## CG9784, CG9784, isoform A, Drosophila melanogaster

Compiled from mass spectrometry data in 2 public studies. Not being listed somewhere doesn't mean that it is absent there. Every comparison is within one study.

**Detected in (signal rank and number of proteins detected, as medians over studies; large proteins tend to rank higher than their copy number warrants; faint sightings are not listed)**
S2R+ cells; rank 2400 of 4200 (1 study)
whole body; rank 2100 of 3100 (1 study)

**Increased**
Fl(2)d knockdown vs lacZ control knockdown [Drosophila S2R+ cells]: 1.5x (n=4)